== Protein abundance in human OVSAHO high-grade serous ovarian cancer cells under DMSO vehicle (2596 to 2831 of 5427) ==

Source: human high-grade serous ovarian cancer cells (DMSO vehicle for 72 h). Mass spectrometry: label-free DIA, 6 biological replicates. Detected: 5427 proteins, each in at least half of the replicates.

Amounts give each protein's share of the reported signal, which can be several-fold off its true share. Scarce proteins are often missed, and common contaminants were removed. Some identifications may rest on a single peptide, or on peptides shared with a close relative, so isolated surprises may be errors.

GOLPH3L (Golgi phosphoprotein 3-like): 29 ppm; RANBP3 (Ran-binding protein 3): 29 ppm; TIMMDC1 (Complex I assembly factor TIMMDC1, mitochondrial): 29 ppm; ECI2 (Enoyl-CoA delta isomerase 2): 29 ppm; RASAL1 (RasGAP-activating-like protein 1): 29 ppm; DDX31 (ATP-dependent DNA helicase DDX31): 29 ppm; SELENOO (Protein adenylyltransferase SelO, mitochondrial): 29 ppm; PSMD14 (26S proteasome non-ATPase regulatory subunit 14): 29 ppm; AASDHPPT (L-aminoadipate-semialdehyde dehydrogenase-phosphopantetheinyl transferase): 29 ppm; TIMM10 (Mitochondrial import inner membrane translocase subunit Tim10): 29 ppm; IPO4 (Importin-4): 29 ppm; ZNF787 (Zinc finger protein 787): 29 ppm; COPS6 (COP9 signalosome complex subunit 6): 29 ppm; PIGT (GPI-anchor transamidase component PIGT): 29 ppm; PPP3CA (Protein phosphatase 3 catalytic subunit alpha): 29 ppm; PLCD3 (1-phosphatidylinositol 4,5-bisphosphate phosphodiesterase delta-3): 29 ppm.
FADD (FAS-associated death domain protein): 29 ppm; ERAL1 (GTPase Era, mitochondrial): 29 ppm; GRIPAP1 (GRIP1-associated protein 1): 29 ppm; AP2A2 (AP-2 complex subunit alpha-2): 29 ppm; AGL (Glycogen debranching enzyme): 29 ppm; LLPH (Protein LLP homolog): 29 ppm; TOMM40 (Mitochondrial import receptor subunit TOM40 homolog): 29 ppm; VAMP8 (Vesicle-associated membrane protein 8): 29 ppm; EHD4 (EH domain-containing protein 4): 29 ppm; AKAP8 (A-kinase anchor protein 8): 29 ppm; HK2 (Hexokinase-2): 29 ppm; EIF2B5 (Translation initiation factor eIF2B subunit epsilon): 29 ppm; CC2D1B (Coiled-coil and C2 domain-containing protein 1B): 29 ppm; NOP10 (H/ACA ribonucleoprotein complex subunit 3): 29 ppm; SHOC2 (Leucine-rich repeat protein SHOC-2): 29 ppm; GLG1 (Golgi apparatus protein 1): 29 ppm.
LACTB2 (Endoribonuclease LACTB2): 29 ppm; UBAP2 (Ubiquitin-associated protein 2): 29 ppm; PRXL2A (Peroxiredoxin-like 2A): 28 ppm; MRPL32 (Large ribosomal subunit protein bL32m): 28 ppm; PCDH7 (Protocadherin-7): 28 ppm; PGM2 (Phosphopentomutase): 28 ppm; ENDOD1 (Endonuclease domain-containing 1 protein): 28 ppm; PAK4 (Serine/threonine-protein kinase PAK 4): 28 ppm; NAGA (Alpha-N-acetylgalactosaminidase): 28 ppm; ABI2 (Abl interactor 2): 28 ppm; LYRM4 (LYR motif-containing protein 4): 28 ppm; PPIG (Peptidyl-prolyl cis-trans isomerase G): 28 ppm; YRDC (Threonylcarbamoyl-AMP synthase): 28 ppm; WDR44 (WD repeat-containing protein 44): 28 ppm; ALCAM (CD166 antigen): 28 ppm; RBM34 (RNA-binding protein 34): 28 ppm.
CRNKL1 (Crooked neck-like protein 1): 28 ppm; NECTIN2 (Nectin-2): 28 ppm; RRP8 (Ribosomal RNA-processing protein 8): 28 ppm; UTP3 (Something about silencing protein 10): 28 ppm; AARSD1 (Alanyl-tRNA editing protein Aarsd1): 28 ppm; CADM1 (Cell adhesion molecule 1): 28 ppm; DNAJC11 (DnaJ homolog subfamily C member 11): 28 ppm; CD46 (Membrane cofactor protein): 28 ppm; DAD1 (Dolichyl-diphosphooligosaccharide--protein glycosyltransferase subunit DAD1): 28 ppm; GBE1 (1,4-alpha-glucan-branching enzyme): 28 ppm; F9 (Coagulation factor IX): 28 ppm; PTTG1 (Securin): 28 ppm; COPS7A (COP9 signalosome complex subunit 7a): 28 ppm; C4A (Complement C4-A): 28 ppm; UNG (Uracil-DNA glycosylase): 28 ppm; MRPL21 (Large ribosomal subunit protein bL21m): 28 ppm.
YIPF5 (Protein YIPF5): 28 ppm; TCF25 (Ribosome quality control complex subunit TCF25): 28 ppm; UBE4A (Ubiquitin conjugation factor E4 A): 28 ppm; CTBP1 (C-terminal-binding protein 1): 28 ppm; CYP51A1 (Lanosterol 14-alpha demethylase): 28 ppm; RBM22 (Pre-mRNA-splicing factor RBM22): 28 ppm; TAF10 (Transcription initiation factor TFIID subunit 10): 28 ppm; TIMM8B (Mitochondrial import inner membrane translocase subunit Tim8 B): 28 ppm; NUP205 (Nuclear pore complex protein Nup205): 28 ppm; LHPP (Phospholysine phosphohistidine inorganic pyrophosphate phosphatase): 28 ppm; NCEH1 (Neutral cholesterol ester hydrolase 1): 28 ppm; SEC24D (Protein transport protein Sec24D): 28 ppm; MED18 (Mediator of RNA polymerase II transcription subunit 18): 28 ppm; PPME1 (Protein phosphatase methylesterase 1): 28 ppm; UQCRQ (Cytochrome b-c1 complex subunit 8): 28 ppm; AKAP8L (A-kinase anchor protein 8-like): 28 ppm.
CLPX (ATP-dependent clpX-like chaperone, mitochondrial): 28 ppm; SDHAF3 (Succinate dehydrogenase assembly factor 3, mitochondrial): 28 ppm; STK10 (Serine/threonine-protein kinase 10): 28 ppm; KIF2A (Kinesin-like protein KIF2A): 28 ppm; CLPTM1 (Putative lipid scramblase CLPTM1): 28 ppm; FN1 (Fibronectin): 28 ppm; NELFA (Negative elongation factor A): 28 ppm; LNPEP (Leucyl-cystinyl aminopeptidase): 28 ppm; PFKM (ATP-dependent 6-phosphofructokinase, muscle type): 28 ppm; MBD3 (Methyl-CpG-binding domain protein 3): 28 ppm; COPRS (Coordinator of PRMT5 and differentiation stimulator): 28 ppm; LSM14B (Protein LSM14 homolog B): 28 ppm; EXOSC9 (Exosome complex component RRP45): 28 ppm; SIN3A (Paired amphipathic helix protein Sin3a): 28 ppm; OPTN (Optineurin): 28 ppm; F11R (Junctional adhesion molecule A): 27 ppm.
TRABD (TraB domain-containing protein): 27 ppm; PPP1R11 (E3 ubiquitin-protein ligase PPP1R11): 27 ppm; DNAJC17 (DnaJ homolog subfamily C member 17): 27 ppm; SFT2D3 (Vesicle transport protein SFT2C): 27 ppm; STX16 (Syntaxin-16): 27 ppm; STAG2 (Cohesin subunit SA-2): 27 ppm; DDX41 (Probable ATP-dependent RNA helicase DDX41): 27 ppm; CAVIN1 (Caveolae-associated protein 1): 27 ppm; RASA1 (Ras GTPase-activating protein 1): 27 ppm; LARP4 (La-related protein 4): 27 ppm; AAMDC (Mth938 domain-containing protein): 27 ppm; RO60 (RNA-binding protein RO60): 27 ppm; PSMD5 (26S proteasome non-ATPase regulatory subunit 5): 27 ppm; PPP1R7 (Protein phosphatase 1 regulatory subunit 7): 27 ppm; NFIB (Nuclear factor 1 B-type): 27 ppm; RAE1 (mRNA export factor RAE1): 27 ppm.
MPHOSPH10 (U3 small nucleolar ribonucleoprotein protein MPP10): 27 ppm; MYL9 (Myosin regulatory light polypeptide 9): 27 ppm; ZFP36L2 (mRNA decay activator protein ZFP36L2): 27 ppm; IVD (Isovaleryl-CoA dehydrogenase, mitochondrial): 27 ppm; CLN5 (Bis(monoacylglycero)phosphate synthase CLN5): 27 ppm; POMP (Proteasome maturation protein): 27 ppm; ABCE1 (ATP-binding cassette sub-family E member 1): 27 ppm; ZNF618 (Zinc finger protein 618): 27 ppm; TEX10 (Testis-expressed protein 10): 27 ppm; TMX3 (Protein disulfide-isomerase TMX3): 27 ppm; MAP7D1 (MAP7 domain-containing protein 1): 27 ppm; CEP170B (Centrosomal protein of 170 kDa protein B): 27 ppm; SH3GLB2 (Endophilin-B2): 27 ppm; SEC24A (Protein transport protein Sec24A): 27 ppm; LNPK (Endoplasmic reticulum junction formation protein lunapark): 27 ppm; GIPC1 (PDZ domain-containing protein GIPC1): 27 ppm.
APPL1 (DCC-interacting protein 13-alpha): 27 ppm; ADO (2-aminoethanethiol dioxygenase): 27 ppm; PRPF31 (U4/U6 small nuclear ribonucleoprotein Prp31): 27 ppm; TXNRD1 (Thioredoxin reductase 1, cytoplasmic): 27 ppm; ZFAND5 (AN1-type zinc finger protein 5): 27 ppm; ARFIP2 (Arfaptin-2): 27 ppm; NOM1 (Nucleolar MIF4G domain-containing protein 1): 27 ppm; YARS2 (Tyrosine--tRNA ligase, mitochondrial): 27 ppm; SLC25A11 (Mitochondrial 2-oxoglutarate/malate carrier protein): 27 ppm; STAT2 (Signal transducer and activator of transcription 2): 27 ppm; PIK3R2 (Phosphatidylinositol 3-kinase regulatory subunit beta): 27 ppm; CT45A10 (Cancer/testis antigen family 45 member A10): 27 ppm; AGPS (Alkyldihydroxyacetonephosphate synthase, peroxisomal): 27 ppm; UBA6 (Ubiquitin-like modifier-activating enzyme 6): 27 ppm; MRPS26 (Small ribosomal subunit protein mS26): 27 ppm; MECP2 (Methyl-CpG-binding protein 2): 27 ppm.
UTP14A (U3 small nucleolar RNA-associated protein 14 homolog A): 27 ppm; MRPS12 (Small ribosomal subunit protein uS12m): 27 ppm; NUMB (Protein numb homolog): 27 ppm; RPP25 (Ribonuclease P protein subunit p25): 27 ppm; CRAT (Carnitine O-acetyltransferase): 27 ppm; SLC12A2 (Solute carrier family 12 member 2): 27 ppm; CFAP36 (Cilia- and flagella-associated protein 36): 27 ppm; BMP2K (BMP-2-inducible protein kinase): 27 ppm; ORC2 (Origin recognition complex subunit 2): 27 ppm; LGALSL (Galectin-related protein): 27 ppm; NSA2 (Ribosome biogenesis protein NSA2 homolog): 27 ppm; CRABP1 (Cellular retinoic acid-binding protein 1): 26 ppm; IBA57 (Iron-sulfur cluster assembly factor IBA57, mitochondrial): 26 ppm; TXNDC15 (Thioredoxin domain-containing protein 15): 26 ppm; MVB12A (Multivesicular body subunit 12A): 26 ppm; ALDH4A1 (Delta-1-pyrroline-5-carboxylate dehydrogenase, mitochondrial): 26 ppm.
XPOT (Exportin-T): 26 ppm; LSM6 (U6 snRNA-associated Sm-like protein LSm6): 26 ppm; RNF181 (E3 ubiquitin-protein ligase RNF181): 26 ppm; POP7 (Ribonuclease P protein subunit p20): 26 ppm; RNF20 (E3 ubiquitin-protein ligase BRE1A): 26 ppm; NOP53 (Ribosome biogenesis protein NOP53): 26 ppm; TARS2 (Threonine--tRNA ligase, mitochondrial): 26 ppm; GPC6 (Glypican-6): 26 ppm; ASPH (Aspartyl/asparaginyl beta-hydroxylase): 26 ppm; SNRNP40 (U5 small nuclear ribonucleoprotein 40 kDa protein): 26 ppm; Mgu (Uroporphyrinogen-III synthase): 26 ppm; PHLDB1 (Pleckstrin homology-like domain family B member 1): 26 ppm; FTL (Ferritin light chain): 26 ppm; HMGA2 (High mobility group protein HMGI-C): 26 ppm; ADAM10 (Disintegrin and metalloproteinase domain-containing protein 10): 26 ppm; TMEM167A (Protein kish-A): 26 ppm.
YKT6 (Synaptobrevin homolog YKT6): 26 ppm; TRIP12 (E3 ubiquitin-protein ligase TRIP12): 26 ppm; HERC4 (Probable E3 ubiquitin-protein ligase HERC4): 26 ppm; SDF2L1 (Stromal cell-derived factor 2-like protein 1): 26 ppm; GTPBP1 (GTP-binding protein 1): 26 ppm; CCDC93 (Coiled-coil domain-containing protein 93): 26 ppm; ACTR10 (Actin-related protein 10): 26 ppm; C1orf198 (Uncharacterized protein C1orf198): 26 ppm; NOSIP (Nitric oxide synthase-interacting protein): 26 ppm; SMARCE1 (SWI/SNF-related matrix-associated actin-dependent regulator of chromatin subfamily E member 1): 26 ppm; TUBA4A (Tubulin alpha-4A chain): 26 ppm; RNASEH2A (Ribonuclease H2 subunit A): 26 ppm; H1-1 (Histone H1.1): 26 ppm; STAU2 (Double-stranded RNA-binding protein Staufen homolog 2): 26 ppm; ATP6AP1 (V-type proton ATPase subunit S1): 26 ppm; RAMAC (RNA guanine-N7 methyltransferase activating subunit): 26 ppm.
TOLLIP (Toll-interacting protein): 26 ppm; UBTD1 (Ubiquitin domain-containing protein 1): 26 ppm; COG7 (Conserved oligomeric Golgi complex subunit 7): 26 ppm; GNA11 (Guanine nucleotide-binding protein subunit alpha-11): 26 ppm; METTL1 (tRNA (guanine-N(7)-)-methyltransferase): 26 ppm; GATC (Glutamyl-tRNA(Gln) amidotransferase subunit C, mitochondrial): 26 ppm; CEP170 (Centrosomal protein of 170 kDa): 26 ppm; HDAC7 (Histone deacetylase 7): 26 ppm; EFEMP1 (EGF-containing fibulin-like extracellular matrix protein 1): 26 ppm; NEMF (Ribosome quality control complex subunit NEMF): 26 ppm; UBE3C (Ubiquitin-protein ligase E3C): 26 ppm; ZMYND8 (MYND-type zinc finger-containing chromatin reader ZMYND8): 26 ppm; GCDH (Glutaryl-CoA dehydrogenase, mitochondrial): 26 ppm; MSRB2 (Methionine-R-sulfoxide reductase B2, mitochondrial): 26 ppm; PUM3 (Pumilio homolog 3): 26 ppm; EML4 (Echinoderm microtubule-associated protein-like 4): 26 ppm.
WLS (Protein wntless homolog): 26 ppm; STRN (Striatin): 26 ppm; TSNAX (Translin-associated protein X): 26 ppm; CKS2 (Cyclin-dependent kinases regulatory subunit 2): 26 ppm; PHC3 (Polyhomeotic-like protein 3): 26 ppm; CSNK2A2 (Casein kinase II subunit alpha'): 26 ppm; MINPP1 (Multiple inositol polyphosphate phosphatase 1): 26 ppm; PTGES2 (Prostaglandin E synthase 2): 26 ppm; NIF3L1 (NIF3-like protein 1): 26 ppm; USF1 (Upstream stimulatory factor 1): 26 ppm; SRPK1 (SRSF protein kinase 1): 26 ppm; CMSS1 (Protein CMSS1): 26 ppm; CPD (Carboxypeptidase D): 26 ppm; UBE2R2 (Ubiquitin-conjugating enzyme E2 R2): 26 ppm; MICU1 (Calcium uptake protein 1, mitochondrial): 26 ppm; CDC26 (Anaphase-promoting complex subunit CDC26): 26 ppm.
ITGB5 (Integrin beta-5): 26 ppm; DNAJB4 (DnaJ homolog subfamily B member 4): 26 ppm; KDM1A (Lysine-specific histone demethylase 1A): 26 ppm; MPHOSPH8 (M-phase phosphoprotein 8): 26 ppm; TRA2A (Transformer-2 protein homolog alpha): 26 ppm; ARFGAP3 (ADP-ribosylation factor GTPase-activating protein 3): 26 ppm; EXOSC6 (Exosome complex component MTR3): 26 ppm; METAP1 (Methionine aminopeptidase 1): 26 ppm; RMDN3 (Regulator of microtubule dynamics protein 3): 26 ppm; EXOSC10 (Exosome complex component 10): 26 ppm; COL4A2 (Collagen alpha-2(IV) chain): 26 ppm; ALKBH2 (DNA oxidative demethylase ALKBH2): 26 ppm.